# Trypanosoma brucei Tb927.5.3830 (Dihydroorotate dehydrogenase (fumarate))

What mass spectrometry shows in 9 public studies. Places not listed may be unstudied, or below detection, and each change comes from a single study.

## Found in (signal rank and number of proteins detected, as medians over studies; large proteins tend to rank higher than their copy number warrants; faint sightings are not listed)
- bloodstream form — no. 780 of 3900 (1 study)
- cultured cells — no. 880 of 3500 (7 studies, 620 to 1200)
- bloodstream-form parasites (Trypanosoma brucei brucei with Mus musculus) — no. 1100 of 5300 (1 study)